PSMG1 (Proteasome assembly chaperone 1), Sus scrofa

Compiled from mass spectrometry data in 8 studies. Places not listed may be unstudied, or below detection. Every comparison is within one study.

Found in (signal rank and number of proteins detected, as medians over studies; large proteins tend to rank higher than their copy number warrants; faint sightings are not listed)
- pancreatic ductal organoids  rank 2800 of 8300 (1 study)
- heart left ventricle  rank 1900 of 3500 (1 study)
- left ventricle  rank 2800 of 5000 (1 study)
- right ventricle  rank 2900 of 5000 (1 study)
- left atrium  rank 3000 of 5200 (1 study)
- pancreas  rank 3500 of 6500 (2 studies, 3200 to 3800)
- right atrium  rank 3200 of 5200 (1 study)
- longissimus dorsi muscle  rank 3200 of 5100 (1 study)
- lung  rank 3600 of 6100 (1 study)

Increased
- 6 months vs 0 months old, small-body Lijiang pigs, in longissimus dorsi muscle of small-body Lijiang pigs: 2.3-fold (n=3)

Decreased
- Duchenne muscular dystrophy model (DMD exon 52 deletion) vs wild type, in skeletal muscle (tibialis cranialis) of 3.5-month-old pigs: 2.2-fold (n=3)